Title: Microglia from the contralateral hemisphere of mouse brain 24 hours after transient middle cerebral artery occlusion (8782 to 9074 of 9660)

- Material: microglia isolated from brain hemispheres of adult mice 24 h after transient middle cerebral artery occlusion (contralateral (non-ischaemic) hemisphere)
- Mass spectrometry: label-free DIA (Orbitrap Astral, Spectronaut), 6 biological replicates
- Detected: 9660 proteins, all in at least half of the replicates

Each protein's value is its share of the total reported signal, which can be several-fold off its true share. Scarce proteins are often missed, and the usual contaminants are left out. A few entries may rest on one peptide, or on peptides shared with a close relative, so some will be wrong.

8782. Tpd52l1 (Tumor protein D53) [O54818] — 2 ppm
8783. Tmem51 (Transmembrane protein 51) [Q99LG1] — 2 ppm
8784. Slfn8 (Schlafen family member 8) [B1ARD8] — 2 ppm, detected in 3 of 6
8785. Dcp2 (m7GpppN-mRNA hydrolase) [Q9CYC6] — 2 ppm
8786. Ctla2b (Protein CTLA-2-beta) [P12400] — 2 ppm, detected in 4 of 6
8787. N4bp3 (NEDD4-binding protein 3) [Q8C7U1] — 2 ppm
8788. Slc25a42 (Mitochondrial coenzyme A transporter SLC25A42) [Q8R0Y8] — 2 ppm
8789. Paqr7 (Membrane progestin receptor alpha) [Q80ZE4] — 2 ppm
8790. Usp2 (Ubiquitin carboxyl-terminal hydrolase 2) [O88623] — 2 ppm
8791. Dok2 (Docking protein 2) [O70469] — 2 ppm
8792. Dis3l (DIS3-like exonuclease 1) [Q8C0S1] — 2 ppm
8793. Ncapg2 (Condensin-2 complex subunit G2) [Q6DFV1] — 2 ppm, detected in 4 of 6
8794. Fbxo46 (F-box only protein 46) [Q8BG80] — 2 ppm, detected in 5 of 6
8795. Tmem50a (Transmembrane protein 50A) [Q9CXL1] — 2 ppm
8796. F3 (Tissue factor) [P20352] — 2 ppm
8797. Heatr3 (HEAT repeat-containing protein 3) [Q8BQM4] — 2 ppm
8798. Fcf1 (rRNA-processing protein FCF1 homolog) [Q9CTH6] — 2 ppm
8799. Sdccag8 (Serologically defined colon cancer antigen 8 homolog) [Q80UF4] — 2 ppm
8800. Ctdnep1 (CTD nuclear envelope phosphatase 1) [Q3TP92] — 2 ppm
8801. Cntnap2 (Contactin-associated protein-like 2) [Q9CPW0] — 2 ppm, detected in 4 of 6
8802. Serpina11 (Serpin A11) [Q8CIE0] — 2 ppm, detected in 5 of 6
8803. Alkbh4 (Alpha-ketoglutarate-dependent dioxygenase alkB homolog 4) [Q9D8F1] — 2 ppm, detected in 3 of 6
8804. Dhx32 (Putative pre-mRNA-splicing factor ATP-dependent RNA helicase DHX32) [Q8BZS9] — 2 ppm
8805. Slit1 (Slit homolog 1 protein) [Q80TR4] — 2 ppm
8806. Aatk (Serine/threonine-protein kinase LMTK1) [Q80YE4] — 2 ppm
8807. Prex2 (Phosphatidylinositol 3,4,5-trisphosphate-dependent Rac exchanger 2 protein) [Q3LAC4] — 2 ppm, detected in 3 of 6
8808. Mex3d (RNA-binding protein MEX3D) [Q3UE17] — 2 ppm, detected in 4 of 6
8809. Klf16 (Krueppel-like factor 16) [P58334] — 2 ppm
8810. Ccdc61 (Centrosomal protein CCDC61) [Q3UJV1] — 2 ppm, detected in 5 of 6
8811. Eola1 (Protein EOLA1) [Q9D1F3] — 2 ppm
8812. Ly96 (Lymphocyte antigen 96) [Q9JHF9] — 2 ppm, detected in 5 of 6
8813. P10404 (MLV-related proviral Env polyprotein) — 2 ppm
8814. Bsn (Protein bassoon) [O88737] — 2 ppm
8815. Nadsyn1 (Glutamine-dependent NAD(+) synthetase) [Q711T7] — 2 ppm, detected in 5 of 6
8816. Lyve1 (Lymphatic vessel endothelial hyaluronic acid receptor 1) [Q8BHC0] — 2 ppm
8817. Ints6 (Integrator complex subunit 6) [Q6PCM2] — 2 ppm
8818. Degs1 (Sphingolipid delta(4)-desaturase DES1) [O09005] — 2 ppm
8819. Dph1 (2-(3-amino-3-carboxypropyl)histidine synthase subunit 1) [Q5NCQ5] — 2 ppm
8820. Hspa1l (Heat shock 70 kDa protein 1-like) [P16627] — 2 ppm
8821. Spata22 (Spermatogenesis-associated protein 22) [Q5SV06] — 2 ppm, detected in 5 of 6
8822. Il1r1 (Interleukin-1 receptor type 1) [P13504] — 2 ppm
8823. Nopchap1 (NOP protein chaperone 1) [Q9CX66] — 2 ppm
8824. Ly9 (T-lymphocyte surface antigen Ly-9) [Q01965] — 2 ppm
8825. Adamts1 (A disintegrin and metalloproteinase with thrombospondin motifs 1) [P97857] — 2 ppm, detected in 5 of 6
8826. Rnf123 (E3 ubiquitin-protein ligase RNF123) [Q5XPI3] — 2 ppm
8827. Kiaa1328 (Protein hinderin) [Q6NZK5] — 2 ppm
8828. Pram1 (PML-RARA-regulated adapter molecule 1) [Q6BCL1] — 2 ppm
8829. Diras2 (GTP-binding protein Di-Ras2) [Q5PR73] — 2 ppm, detected in 4 of 6
8830. Cables1 (CDK5 and ABL1 enzyme substrate 1) [Q9ESJ1] — 2 ppm
8831. Atg4a (Cysteine protease ATG4A) [Q8C9S8] — 2 ppm
8832. Nbeal2 (Neurobeachin-like protein 2) [Q6ZQA0] — 1.9 ppm
8833. Wdcp (WD repeat and coiled-coil-containing protein) [Q6NV72] — 1.9 ppm
8834. Izumo2 (Izumo sperm-egg fusion protein 2) [Q9DA16] — 1.9 ppm, detected in 4 of 6
8835. Lyar (Cell growth-regulating nucleolar protein) [Q08288] — 1.9 ppm
8836. Sesn1 (Sestrin-1) [P58006] — 1.9 ppm
8837. Fam221a (Protein FAM221A) [Q8C790] — 1.9 ppm, detected in 4 of 6
8838. Slc6a15 (Sodium-dependent neutral amino acid transporter B(0)AT2) [Q8BG16] — 1.9 ppm, detected in 5 of 6
8839. Znf518a (Zinc finger protein 518A) [B2RRF6] — 1.9 ppm
8840. Atg10 (Ubiquitin-like-conjugating enzyme ATG10) [Q8R1P4] — 1.9 ppm, detected in 5 of 6
8841. Fbxo42 (F-box only protein 42) [Q6PDJ6] — 1.9 ppm
8842. Plg (Plasminogen) [P20918] — 1.9 ppm, detected in 3 of 6
8843. Tubgcp4 (Gamma-tubulin complex component 4) [Q9D4F8] — 1.9 ppm
8844. Pigl (N-acetylglucosaminyl-phosphatidylinositol de-N-acetylase) [Q5SX19] — 1.9 ppm
8845. Peg3 (Paternally-expressed gene 3 protein) [Q3URU2] — 1.9 ppm, detected in 3 of 6
8846. Cep164 (Centrosomal protein of 164 kDa) [Q5DU05] — 1.9 ppm
8847. Tepsin (AP-4 complex accessory subunit Tepsin) [Q3U3N6] — 1.9 ppm, detected in 5 of 6
8848. Rnf168 (E3 ubiquitin-protein ligase RNF168) [Q80XJ2] — 1.9 ppm, detected in 5 of 6
8849. Noct (Nocturnin) [O35710] — 1.9 ppm, detected in 3 of 6
8850. Atp10a (Phospholipid-transporting ATPase VA) [O54827] — 1.9 ppm, detected in 5 of 6
8851. Rab19 (Ras-related protein Rab-19) [P35294] — 1.9 ppm
8852. Uhrf1 (E3 ubiquitin-protein ligase UHRF1) [Q8VDF2] — 1.9 ppm, detected in 3 of 6
8853. Dusp11 (RNA/RNP complex-1-interacting phosphatase) [Q6NXK5] — 1.9 ppm, detected in 5 of 6
8854. Gas6 (Growth arrest-specific protein 6) [Q61592] — 1.9 ppm
8855. Smn1 (Survival motor neuron protein) [P97801] — 1.9 ppm
8856. Naa40 (N-alpha-acetyltransferase 40) [Q8VE10] — 1.9 ppm
8857. Mns1 (Meiosis-specific nuclear structural protein 1) [Q61884] — 1.9 ppm
8858. Arhgef4 (Rho guanine nucleotide exchange factor 4) [Q7TNR9] — 1.9 ppm, detected in 3 of 6
8859. Camta1 (Calmodulin-binding transcription activator 1) [A2A891] — 1.9 ppm, detected in 4 of 6
8860. Smg1 (Serine/threonine-protein kinase SMG1) [Q8BKX6] — 1.9 ppm
8861. Nrip1 (Nuclear receptor-interacting protein 1) [Q8CBD1] — 1.9 ppm
8862. Chst12 (Carbohydrate sulfotransferase 12) [Q99LL3] — 1.9 ppm, detected in 5 of 6
8863. Gng4 (Guanine nucleotide-binding protein G(I)/G(S)/G(O) subunit gamma-4) [P50153] — 1.9 ppm
8864. Tti2 (TELO2-interacting protein 2) [Q8BGV4] — 1.9 ppm, detected in 3 of 6
8865. Map4k1 (Mitogen-activated protein kinase kinase kinase kinase 1) [P70218] — 1.9 ppm, detected in 4 of 6
8866. Cimip2b (Ciliary microtubule inner protein 2B) [A2AIP0] — 1.9 ppm, detected in 3 of 6
8867. Tmem131l (Transmembrane protein 131-like) [Q3U3D7] — 1.9 ppm, detected in 5 of 6
8868. Micall1 (MICAL-like protein 1) [Q8BGT6] — 1.9 ppm
8869. Dedd (Death effector domain-containing protein) [Q9Z1L3] — 1.9 ppm
8870. Polr1h (DNA-directed RNA polymerase I subunit RPA12) [Q791N7] — 1.9 ppm
8871. Tafazzin (Tafazzin) [Q91WF0] — 1.9 ppm
8872. Itih4 (Inter alpha-trypsin inhibitor, heavy chain 4) [A6X935] — 1.9 ppm
8873. Gnmt (Glycine N-methyltransferase) [Q9QXF8] — 1.9 ppm, detected in 4 of 6
8874. Hap1 (Huntingtin-associated protein 1) [O35668] — 1.9 ppm, detected in 4 of 6
8875. Bcas1 (Breast carcinoma-amplified sequence 1 homolog) [Q80YN3] — 1.9 ppm
8876. Rrp12 (RRP12-like protein) [Q6P5B0] — 1.9 ppm
8877. Ndrg4 (Protein NDRG4) [Q8BTG7] — 1.9 ppm, detected in 5 of 6
8878. Mcpt4 (Mast cell protease 4) [P21812] — 1.9 ppm
8879. Trim44 (Tripartite motif-containing protein 44) [Q9QXA7] — 1.9 ppm, detected in 5 of 6
8880. Ticam1 (TIR domain-containing adapter molecule 1) [Q80UF7] — 1.9 ppm, detected in 5 of 6
8881. Dnah17 (Dynein axonemal heavy chain 17) [Q69Z23] — 1.9 ppm, detected in 4 of 6
8882. Slc7a6 (Y+L amino acid transporter 2) [Q8BGK6] — 1.9 ppm
8883. Ttll9 (Probable tubulin polyglutamylase TTLL9) [A2APC3] — 1.9 ppm, detected in 3 of 6
8884. Bcl2a1 (Bcl-2-related protein A1) [Q07440] — 1.9 ppm, detected in 5 of 6
8885. Pak4 (Serine/threonine-protein kinase PAK 4) [Q8BTW9] — 1.9 ppm
8886. Noa1 (Nitric oxide-associated protein 1) [Q9JJG9] — 1.8 ppm
8887. Siva1 (Apoptosis regulatory protein Siva) [O54926] — 1.8 ppm, detected in 3 of 6
8888. Ccdc85a (Coiled-coil domain-containing protein 85A) [Q5SP85] — 1.8 ppm, detected in 4 of 6
8889. Entpd6 (Ectonucleoside triphosphate diphosphohydrolase 6) [Q3U0P5] — 1.8 ppm
8890. Trim41 (E3 ubiquitin-protein ligase TRIM41) [Q5NCC3] — 1.8 ppm
8891. Srpk1 (SRSF protein kinase 1) [O70551] — 1.8 ppm
8892. Cobl (Protein cordon-bleu) [Q5NBX1] — 1.8 ppm, detected in 3 of 6
8893. Abcg3 (ATP-binding cassette sub-family G member 3) [Q99P81] — 1.8 ppm, detected in 4 of 6
8894. Sema4c (Semaphorin-4C) [Q64151] — 1.8 ppm
8895. Nkain4 (Sodium/potassium-transporting ATPase subunit beta-1-interacting protein 4) [Q9JMG4] — 1.8 ppm
8896. Vsig10 (V-set and immunoglobulin domain-containing protein 10) [D3YX43] — 1.8 ppm
8897. Myct1 (Myc target protein 1) [Q8R411] — 1.8 ppm, detected in 4 of 6
8898. Ldlr (Low-density lipoprotein receptor) [P35951] — 1.8 ppm, detected in 5 of 6
8899. Myo5b (Unconventional myosin-Vb) [P21271] — 1.8 ppm
8900. Ift70a1 (Intraflagellar transport protein 70A1) [Q99J38] — 1.8 ppm, detected in 4 of 6
8901. Chst11 (Carbohydrate sulfotransferase 11) [Q9JME2] — 1.8 ppm
8902. Armc5 (Armadillo repeat-containing protein 5) [Q5EBP3] — 1.8 ppm
8903. Prorp (Mitochondrial ribonuclease P catalytic subunit) [Q8JZY4] — 1.8 ppm
8904. Tasl (TLR adapter interacting with SLC15A4 on the lysosome) [Q9D3J9] — 1.8 ppm, detected in 3 of 6
8905. Nicol1 (NELL2-interacting cell ontogeny regulator 1) [Q3UR78] — 1.8 ppm, detected in 4 of 6
8906. Osmr (Oncostatin-M-specific receptor subunit beta) [O70458] — 1.8 ppm
8907. Kti12 (Protein KTI12 homolog) [Q9D1R2] — 1.8 ppm
8908. Ccpg1 (Cell cycle progression protein 1) [Q640L3] — 1.8 ppm
8909. Abca6 (ATP-binding cassette sub-family A member 6) [Q8K441] — 1.8 ppm, detected in 4 of 6
8910. Cpeb3 (Cytoplasmic polyadenylation element-binding protein 3) [Q7TN99] — 1.8 ppm
8911. Dhx33 (ATP-dependent RNA helicase DHX33) [Q80VY9] — 1.8 ppm
8912. Havcr2 (Hepatitis A virus cellular receptor 2 homolog) [Q8VIM0] — 1.8 ppm, detected in 3 of 6
8913. Pabir1 (P2R1A-PPP2R2A-interacting phosphatase regulator 1) [Q9DB52] — 1.8 ppm
8914. Mtrf1l (Peptide chain release factor 1-like, mitochondrial) [Q8BJU9] — 1.8 ppm
8915. Zdhhc3 (Palmitoyltransferase ZDHHC3) [Q8R173] — 1.8 ppm, detected in 4 of 6
8916. Abhd13 (Protein ABHD13) [Q80UX8] — 1.8 ppm
8917. Mep1b (Meprin A subunit beta) [Q61847] — 1.8 ppm, detected in 3 of 6
8918. Idnk (Probable gluconokinase) [Q8R0J8] — 1.8 ppm
8919. Tex30 (Testis-expressed protein 30) [Q3TUU5] — 1.8 ppm
8920. Ogfod2 (2-oxoglutarate and iron-dependent oxygenase domain-containing protein 2) [Q9CQ04] — 1.8 ppm, detected in 5 of 6
8921. Ugt1a6 (UDP-glucuronosyltransferase 1A6) [Q64435] — 1.8 ppm
8922. Aig1 (Androgen-induced gene 1 protein) [Q9D8B1] — 1.8 ppm, detected in 5 of 6
8923. Naf1 (H/ACA ribonucleoprotein complex non-core subunit NAF1) [Q3UMQ8] — 1.8 ppm
8924. Baz2a (Bromodomain adjacent to zinc finger domain protein 2A) [Q91YE5] — 1.8 ppm
8925. Sphk2 (Sphingosine kinase 2) [Q9JIA7] — 1.8 ppm
8926. Dgkb (Diacylglycerol kinase beta) [Q6NS52] — 1.8 ppm
8927. Slc7a14 (Solute carrier family 7 member 14) [Q8BXR1] — 1.8 ppm, detected in 5 of 6
8928. Gnptab (N-acetylglucosamine-1-phosphotransferase subunits alpha/beta) [Q69ZN6] — 1.8 ppm
8929. Nlrp3 (NACHT, LRR and PYD domains-containing protein 3) [Q8R4B8] — 1.8 ppm
8930. Pik3ip1 (Phosphoinositide-3-kinase-interacting protein 1) [Q7TMJ8] — 1.8 ppm, detected in 5 of 6
8931. Nudt15 (Nucleotide triphosphate diphosphatase NUDT15) [Q8BG93] — 1.8 ppm, detected in 4 of 6
8932. Gins1 (DNA replication complex GINS protein PSF1) [Q9CZ15] — 1.8 ppm, detected in 3 of 6
8933. Zswim6 (Zinc finger SWIM domain-containing protein 6) [Q80TB7] — 1.7 ppm, detected in 3 of 6
8934. Akirin1 (Akirin-1) [Q99LF1] — 1.7 ppm, detected in 5 of 6
8935. Prlr (Prolactin receptor) [Q08501] — 1.7 ppm
8936. Orc3 (Origin recognition complex subunit 3) [Q9JK30] — 1.7 ppm, detected in 5 of 6
8937. Nrde2 (Nuclear exosome regulator NRDE2) [Q80XC6] — 1.7 ppm
8938. Rhbdd1 (Rhomboid-related protein 4) [Q8BHC7] — 1.7 ppm, detected in 5 of 6
8939. Mlxip (MLX-interacting protein) [Q2VPU4] — 1.7 ppm
8940. Xbp1 (X-box-binding protein 1) [O35426] — 1.7 ppm, detected in 3 of 6
8941. Mctp1 (Multiple C2 and transmembrane domain-containing protein 1) [E9PV86] — 1.7 ppm
8942. Rgl3 (Ral guanine nucleotide dissociation stimulator-like 3) [Q3UYI5] — 1.7 ppm
8943. Reck (Reversion-inducing cysteine-rich protein with Kazal motifs) [Q9Z0J1] — 1.7 ppm
8944. Dtx2 (Probable E3 ubiquitin-protein ligase DTX2) [Q8R3P2] — 1.7 ppm
8945. Jak3 (Tyrosine-protein kinase JAK3) [Q62137] — 1.7 ppm
8946. Spidr (DNA repair-scaffolding protein) [Q8BGX7] — 1.7 ppm, detected in 5 of 6
8947. Kat14 (Cysteine-rich protein 2-binding protein) [Q8CID0] — 1.7 ppm, detected in 5 of 6
8948. Znf467 (Zinc finger protein 467) [Q8JZL0] — 1.7 ppm
8949. Det1 (DET1 homolog) [Q9D0A0] — 1.7 ppm
8950. Dcn (Decorin) [P28654] — 1.7 ppm, detected in 4 of 6
8951. Znf410 (Zinc finger protein 410) [Q8BKX7] — 1.7 ppm
8952. Frs2 (Fibroblast growth factor receptor substrate 2) [Q8C180] — 1.7 ppm
8953. Nmes1 (Normal mucosa of esophagus-specific gene 1 protein) [Q810Q5] — 1.7 ppm, detected in 4 of 6
8954. C2cd3 (C2 domain-containing protein 3) [Q52KB6] — 1.7 ppm
8955. Coq10b (Coenzyme Q-binding protein COQ10 homolog B, mitochondrial) [Q3THF9] — 1.7 ppm
8956. Ccdc85c (Coiled-coil domain-containing protein 85C) [E9Q6B2] — 1.7 ppm
8957. Lurap1 (Leucine rich adaptor protein 1) [Q9D6I9] — 1.7 ppm, detected in 5 of 6
8958. Pus7l (Pseudouridylate synthase PUS7L) [Q8CE46] — 1.7 ppm
8959. Sez6 (Seizure protein 6) [Q7TSK2] — 1.7 ppm, detected in 4 of 6
8960. Mmp25 (Matrix metalloproteinase-25) [Q3U435] — 1.7 ppm, detected in 3 of 6
8961. Def8 (Differentially expressed in FDCP 8) [Q99J78] — 1.7 ppm
8962. Smg5 (Nonsense-mediated mRNA decay factor SMG5) [Q6ZPY2] — 1.7 ppm
8963. Sh2d3c (SH2 domain-containing protein 3C) [Q9QZS8] — 1.7 ppm
8964. Tent5a (Terminal nucleotidyltransferase 5A) [D3Z5S8] — 1.7 ppm
8965. Wdr76 (WD repeat-containing protein 76) [A6PWY4] — 1.7 ppm
8966. Pkd2 (Polycystin-2) [O35245] — 1.7 ppm
8967. Clec6a (C-type lectin domain family 6 member A) [Q9JKF4] — 1.7 ppm
8968. Resf1 (Retroelement silencing factor 1) [Q5DTW7] — 1.7 ppm
8969. Plekhg3 (Pleckstrin homology domain-containing family G member 3) [Q4VAC9] — 1.7 ppm
8970. Arel1 (Apoptosis-resistant E3 ubiquitin protein ligase 1) [Q8CHG5] — 1.7 ppm
8971. Slc16a10 (Monocarboxylate transporter 10) [Q3U9N9] — 1.7 ppm, detected in 5 of 6
8972. Gzma (Granzyme A) [P11032] — 1.7 ppm
8973. Prdm15 (PR domain zinc finger protein 15) [E9Q8T2] — 1.7 ppm
8974. Atmin (ATM interactor) [Q6P9S1] — 1.7 ppm, detected in 5 of 6
8975. Asb13 (Ankyrin repeat and SOCS box protein 13) [Q8VBX0] — 1.7 ppm, detected in 3 of 6
8976. Entpd3 (Ectonucleoside triphosphate diphosphohydrolase 3) [Q8BFW6] — 1.7 ppm
8977. Nfkbil1 (NF-kappa-B inhibitor-like protein 1) [O88995] — 1.6 ppm, detected in 5 of 6
8978. Tmeff2 (Tomoregulin-2) [Q9QYM9] — 1.6 ppm, detected in 4 of 6
8979. Scyl3 (Protein-associating with the carboxyl-terminal domain of ezrin) [Q9DBQ7] — 1.6 ppm
8980. Ankrd11 (Ankyrin repeat domain-containing protein 11) [E9Q4F7] — 1.6 ppm
8981. Herc2 (E3 ubiquitin-protein ligase HERC2) [Q4U2R1] — 1.6 ppm
8982. Camsap1 (Calmodulin-regulated spectrin-associated protein 1) [A2AHC3] — 1.6 ppm
8983. Garem1 (GRB2-associated and regulator of MAPK protein) [Q3UFT3] — 1.6 ppm, detected in 4 of 6
8984. Kif21b (Kinesin-like protein KIF21B) [Q9QXL1] — 1.6 ppm
8985. Terf1 (Telomeric repeat-binding factor 1) [P70371] — 1.6 ppm
8986. Hps6 (BLOC-2 complex member HPS6) [Q8BLY7] — 1.6 ppm
8987. Znf672 (Zinc finger protein 672) [Q99LH4] — 1.6 ppm, detected in 5 of 6
8988. Snx10 (Sorting nexin-10) [Q9CWT3] — 1.6 ppm
8989. Wdr90 (WD repeat-containing protein 90) [Q6ZPG2] — 1.6 ppm
8990. Snapc2 (snRNA-activating protein complex subunit 2) [Q91XA5] — 1.6 ppm, detected in 4 of 6
8991. Tmem161a (Transmembrane protein 161A) [Q8VCA6] — 1.6 ppm
8992. Zmat3 (Zinc finger matrin-type protein 3) [O54836] — 1.6 ppm
8993. Gpn2 (GPN-loop GTPase 2) [Q8VEJ1] — 1.6 ppm
8994. Myo7b (Unconventional myosin-VIIb) [Q99MZ6] — 1.6 ppm, detected in 4 of 6
8995. Stap1 (Signal-transducing adaptor protein 1) [Q9JM90] — 1.6 ppm, detected in 4 of 6
8996. Stk16 (Serine/threonine-protein kinase 16) [O88697] — 1.6 ppm
8997. Tnnc2 (Troponin C, skeletal muscle) [P20801] — 1.6 ppm, detected in 3 of 6
8998. Nek3 (Serine/threonine-protein kinase Nek3) [Q9R0A5] — 1.6 ppm
8999. Ccdc28b (Coiled-coil domain-containing protein 28B) [Q8CEG5] — 1.6 ppm
9000. Mapk7 (Mitogen-activated protein kinase 7) [Q9WVS8] — 1.6 ppm
9001. B3galt4 (Beta-1,3-galactosyltransferase 4) [Q9Z0F0] — 1.6 ppm, detected in 5 of 6
9002. Fbrs (Probable fibrosin-1) [Q8R089] — 1.6 ppm
9003. Bbx (HMG box transcription factor BBX) [Q8VBW5] — 1.6 ppm
9004. Otub2 (Ubiquitin thioesterase OTUB2) [Q9CQX0] — 1.6 ppm, detected in 5 of 6
9005. Pld2 (Phospholipase D2) [P97813] — 1.6 ppm
9006. Selenon (Selenoprotein N) [D3Z2R5] — 1.6 ppm
9007. Hmcn2 (Hemicentin-2) [A2AJ76] — 1.6 ppm, detected in 4 of 6
9008. Tent4b (Terminal nucleotidyltransferase 4B) [Q68ED3] — 1.6 ppm
9009. Slc24a3 (Sodium/potassium/calcium exchanger 3) [Q99PD7] — 1.6 ppm, detected in 3 of 6
9010. Map3k1 (Mitogen-activated protein kinase kinase kinase 1) [P53349] — 1.6 ppm
9011. Dmgdh (Dimethylglycine dehydrogenase, mitochondrial) [Q9DBT9] — 1.6 ppm
9012. Pear1 (Platelet endothelial aggregation receptor 1) [Q8VIK5] — 1.6 ppm
9013. Serpina1f (Alpha-1-antitrypsin 1-6) [Q9DCQ7] — 1.6 ppm
9014. Rab20 (Ras-related protein Rab-20) [P35295] — 1.6 ppm
9015. Eif1b (Eukaryotic translation initiation factor 1b) [Q9CXU9] — 1.6 ppm
9016. Grpel2 (GrpE protein homolog 2, mitochondrial) [O88396] — 1.6 ppm
9017. Ccdc33 (Coiled-coil domain-containing protein 33) [Q3ULW6] — 1.6 ppm
9018. Apc (Adenomatous polyposis coli protein) [Q61315] — 1.6 ppm
9019. Klhdc7a (Kelch domain-containing protein 7A) [A2APT9] — 1.6 ppm
9020. Kif5a (Kinesin heavy chain isoform 5A) [P33175] — 1.6 ppm, detected in 3 of 6
9021. Tnfrsf14 (Tumor necrosis factor receptor superfamily member 14) [Q80WM9] — 1.6 ppm
9022. Aff1 (AF4/FMR2 family member 1) [O88573] — 1.6 ppm
9023. Papolg (Poly(A) polymerase gamma) [Q6PCL9] — 1.6 ppm, detected in 5 of 6
9024. Capns2 (Calpain small subunit 2) [Q9D7J7] — 1.6 ppm, detected in 5 of 6
9025. Ucn (Urocortin) [P81615] — 1.6 ppm, detected in 4 of 6
9026. Gon4l (GON-4-like protein) [Q9DB00] — 1.6 ppm
9027. Nme6 (Nucleoside diphosphate kinase 6) [O88425] — 1.6 ppm
9028. Rbfa (Putative ribosome-binding factor A, mitochondrial) [Q6P3B9] — 1.6 ppm
9029. Ier5 (Immediate early response gene 5 protein) [O89113] — 1.6 ppm, detected in 5 of 6
9030. Pomt1 (Protein O-mannosyl-transferase 1) [Q8R2R1] — 1.6 ppm, detected in 5 of 6
9031. Ccr1 (C-C chemokine receptor type 1) [P51675] — 1.6 ppm, detected in 4 of 6
9032. Setd6 (N-lysine methyltransferase SETD6) [Q9CWY3] — 1.5 ppm
9033. Sipa1l3 (Signal-induced proliferation-associated 1-like protein 3) [G3X9J0] — 1.5 ppm
9034. Nedd9 (Enhancer of filamentation 1) [O35177] — 1.5 ppm, detected in 4 of 6
9035. Usp11 (Ubiquitin carboxyl-terminal hydrolase 11) [Q99K46] — 1.5 ppm
9036. Slit3 (Slit homolog 3 protein) [Q9WVB4] — 1.5 ppm
9037. Jam2 (Junctional adhesion molecule B) [Q9JI59] — 1.5 ppm
9038. Lpcat4 (Lysophospholipid acyltransferase LPCAT4) [Q6NVG1] — 1.5 ppm, detected in 5 of 6
9039. Cenpb (Major centromere autoantigen B) [P27790] — 1.5 ppm
9040. Srgn (Serglycin) [P13609] — 1.5 ppm
9041. Snx19 (Sorting nexin-19) [Q6P4T1] — 1.5 ppm
9042. Tbc1d12 (TBC1 domain family member 12) [Q6A039] — 1.5 ppm
9043. Grin1 (Glutamate receptor ionotropic, NMDA 1) [P35438] — 1.5 ppm, detected in 3 of 6
9044. Unc119 (Protein unc-119 homolog A) [Q9Z2R6] — 1.5 ppm
9045. Brinp1 (BMP/retinoic acid-inducible neural-specific protein 1) [Q920P3] — 1.5 ppm, detected in 3 of 6
9046. Pah (Phenylalanine-4-hydroxylase) [P16331] — 1.5 ppm, detected in 5 of 6
9047. Slc41a1 (Solute carrier family 41 member 1) [Q8BJA2] — 1.5 ppm, detected in 5 of 6
9048. Fam120b (Constitutive coactivator of peroxisome proliferator-activated receptor gamma) [Q6RI63] — 1.5 ppm
9049. Ralbp1 (RalA-binding protein 1) [Q62172] — 1.5 ppm
9050. Xirp1 (Xin actin-binding repeat-containing protein 1) [O70373] — 1.5 ppm
9051. Vps9d1 (VPS9 domain-containing protein 1) [Q8C190] — 1.5 ppm
9052. Sgce (Epsilon-sarcoglycan) [O70258] — 1.5 ppm, detected in 4 of 6
9053. Crppa (D-ribitol-5-phosphate cytidylyltransferase) [Q5RJG7] — 1.5 ppm
9054. Itpkc (Inositol-trisphosphate 3-kinase C) [Q7TS72] — 1.5 ppm
9055. Ankrd26 (Ankyrin repeat domain-containing protein 26) [Q811D2] — 1.5 ppm
9056. Plce1 (1-phosphatidylinositol 4,5-bisphosphate phosphodiesterase epsilon-1) [Q8K4S1] — 1.5 ppm, detected in 5 of 6
9057. Gtf2ird2 (General transcription factor II-I repeat domain-containing protein 2) [Q99NI3] — 1.5 ppm, detected in 4 of 6
9058. Klhdc2 (Kelch domain-containing protein 2) [Q4G5Y1] — 1.5 ppm
9059. Nek4 (Serine/threonine-protein kinase Nek4) [Q9Z1J2] — 1.5 ppm, detected in 3 of 6
9060. Capn15 (Calpain-15) [Q9JLG8] — 1.5 ppm, detected in 5 of 6
9061. Pex5l (PEX5-related protein) [Q8C437] — 1.5 ppm
9062. Rgs6 (Regulator of G-protein signaling 6) [Q9Z2H2] — 1.5 ppm
9063. Dgkh (Diacylglycerol kinase eta) [D3YXJ0] — 1.5 ppm
9064. Hpd (4-hydroxyphenylpyruvate dioxygenase) [P49429] — 1.5 ppm
9065. Coil (Coilin) [Q5SU73] — 1.5 ppm
9066. Il1b (Interleukin-1 beta) [P10749] — 1.5 ppm, detected in 4 of 6
9067. Ugcg (Ceramide glucosyltransferase) [O88693] — 1.5 ppm, detected in 4 of 6
9068. Cul9 (Cullin-9) [Q80TT8] — 1.5 ppm, detected in 3 of 6
9069. Pias3 (E3 SUMO-protein ligase PIAS3) [O54714] — 1.5 ppm, detected in 5 of 6
9070. Rps6kb1 (Ribosomal protein S6 kinase beta-1) [Q8BSK8] — 1.5 ppm
9071. Ssh2 (Protein phosphatase Slingshot homolog 2) [Q5SW75] — 1.5 ppm
9072. Pwwp2a (PWWP domain-containing protein 2A) [Q69Z61] — 1.5 ppm, detected in 5 of 6
9073. Ms4a6d (Membrane-spanning 4-domains subfamily A member 6D) [Q99N07] — 1.5 ppm, detected in 5 of 6
9074. Itgax (Integrin alpha-X) [Q9QXH4] — 1.5 ppm